## Enhancer of polycomb homolog 2 (Epc2) in Mus musculus

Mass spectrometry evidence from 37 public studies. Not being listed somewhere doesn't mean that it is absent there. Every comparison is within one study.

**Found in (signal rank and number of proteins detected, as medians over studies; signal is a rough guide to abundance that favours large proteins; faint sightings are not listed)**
  ovary: no. 3000 of 7900 (1 study)
  CD8+ T cells: no. 3400 of 7800 (2 studies, 2700 to 4200)
  ML-1 cells: no. 3800 of 7000 (1 study)
  CGR8 cells: no. 3700 of 6000 (1 study)
  B cells: no. 4000 of 7200 (2 studies, 3800 to 4300)
  embryonic stem cells: no. 4100 of 7200 (7 studies, 3200 to 5500)
  posterior presomitic mesoderm: no. 4300 of 7800 (1 study)
  IMG microglial cells: no. 4500 of 8100 (1 study)
  embryonic fibroblasts: no. 4400 of 7700 (3 studies, 2900 to 5500)
  E0771 cells: no. 4000 of 6000 (1 study)
  pluripotent stem cells: no. 4400 of 7000 (1 study)
  spermatogonia: no. 4500 of 7300 (1 study)
  somites: no. 4700 of 7800 (1 study)
  anterior presomitic mesoderm: no. 5000 of 7500 (1 study)
  CD4+ T cells: no. 5100 of 7400 (2 studies, 4900 to 5300)
  blood progenitor cells: no. 5400 of 8300 (1 study)
  hepatoma cells: no. 5800 of 8600 (1 study)

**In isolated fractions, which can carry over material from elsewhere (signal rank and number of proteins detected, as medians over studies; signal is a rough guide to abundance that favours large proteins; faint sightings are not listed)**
  pluripotent stem cells, chromatin: no. 1400 of 5600 (1 study)

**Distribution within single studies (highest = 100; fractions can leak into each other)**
  fractions of neural stem cells: nucleus 100, whole 12, cytosol 9

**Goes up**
  wild-type C. rodentium-attached cells (6 dpi) vs uninfected, in EpCAM+ colonic epithelial cells sorted from distal colon of C57BL/6 mice: 1.7× (n=3)
  CRM12 C. rodentium-attached cells (6 dpi) vs uninfected, in EpCAM+ colonic epithelial cells sorted from distal colon of C57BL/6 mice: 1.3× (n=3)
  24 h of epiblast-like cell induction vs untreated, in mouse embryonic stem cells (E14TG2a) differentiated towards epiblast-like cells: 1.7× (n=4)
  96 h vs 0 h, in mouse embryonic stem cell-derived gastruloids: quantified only in 96 h (n=3)
  CMTR1 conditional knockout (Emx1-Cre) vs wild type, in hippocampus of 10-week-old male mice: 1.4× (n=4)
  wild-type Citrobacter rodentium infection vs uninfected, in intestinal epithelial cells isolated from the colon of mice: 1.4× (n=2)

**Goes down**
  LPS and IL-4 (24 h) vs naive, in CD19+ B cells sorted from lymph nodes of adult C57BL/6 mice: 2.8× (n=3)
  anti-CD40 (40 h) vs naive, in B cells purified from lymph nodes of adult C57BL/6 mice: 1.9× (n=3)
  anti-IgM (40 h) vs naive, in B cells purified from lymph nodes of adult C57BL/6 mice: 2.4× (n=3)
  anti-IgM + anti-CD40 (40 h) vs naive, in B cells purified from lymph nodes of adult C57BL/6 mice: 1.9× (n=3)
  4 weeks vs 1 week of age, in brain of C57BL/6J mice: 2× (n=9)

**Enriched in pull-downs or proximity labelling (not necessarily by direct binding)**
  CBX7-TAF3 dual reader-BASU pull-down vs nuclear BASU alone, in streptavidin pull-downs of nuclear lysates from mouse embryonic stem cells expressing BASU-tagged constructs: 6.1× (n=4)
  TAF3 reader-BASU pull-down vs nuclear BASU alone, in streptavidin pull-downs of nuclear lysates from mouse embryonic stem cells expressing BASU-tagged constructs: 60× (n=4)
  anti-PER2 immunoprecipitation vs IgG control, wild-type extract, in immunoprecipitates from liver nuclear extracts of mice: quantified only in PER2 IP wild-type (n=2)
  anti-PER2 immunoprecipitation from wild-type vs Per1/2 knockout extract, in immunoprecipitates from liver nuclear extracts of mice: 3.7× (n=2)
  BIN1 isoform 1-TurboID vs cytosolic TurboID proximity labeling, in streptavidin pull-downs of TurboID-biotinylated proteins from mouse N2a neuroblastoma cells stably expressing TurboID, labelled with 50 µM biotin for 30 min: 2.1× (n=3)

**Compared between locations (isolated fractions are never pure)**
  nucleus vs whole cell input, in mouse neural stem cells: 8× higher (n=4)
  nucleus vs cytosol, in mouse neural stem cells: 11× higher (n=4)

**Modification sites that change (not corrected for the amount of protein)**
  S60 phosphorylation (Q8C0I4): high KCl (56 mM, 5 min) vs low KCl (5.6 mM, 5 min), in cultured hippocampal neurons from mouse embryos (DIV21): 2.1× higher (n=4)
  S60 phosphorylation (Q8C0I4): pilocarpine-induced status epilepticus vs mock treatment, both 4 h after, diazepam given to both, in hippocampus of adult male C57BL/6N mice: 1.4× lower (n=4)